**Drosophila melanogaster BicC (Protein bicaudal C)**

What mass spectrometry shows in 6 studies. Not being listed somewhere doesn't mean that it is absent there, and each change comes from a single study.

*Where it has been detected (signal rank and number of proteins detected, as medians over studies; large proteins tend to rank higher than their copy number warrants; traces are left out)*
- whole body — no. 1300 of 3100 (1 study)
- preblastoderm embryo extract — no. 1400 of 2500 (1 study)

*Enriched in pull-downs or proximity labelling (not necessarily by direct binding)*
- anti-GFP pull-downs from 0-2 h Drosophila melanogaster embryos expressing cytoplasmic GFP; GFP-Aub pull-down vs GFP alone: 2.7-fold (n=4)
- anti-GFP pull-downs from ovaries of transgenic Drosophila melanogaster flies; Hrp48-GFP pull-down vs GFP alone: 3.9-fold (n=3)
- anti-GFP pull-downs from ovaries of transgenic Drosophila melanogaster flies; Vasa-GFP pull-down vs GFP alone: 2.5-fold (n=3)
- streptavidin pull-downs from testes lysates of Drosophila expressing GFP nanobody-TurboID; Cmb:GFP with GFP nanobody-TurboID vs flies without Cmb:GFP: quantified only in Cmb:GFP (n=3)

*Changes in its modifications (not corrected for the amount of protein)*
- K369 SUMOylation (diGly remnant on lysine) (Q24009): ovaries of adult Drosophila melanogaster, Ni-affinity purified and K-GG enriched; 6xHis-SUMO-TR pull-down vs wild-type control pull-down: 5-fold higher (n=3)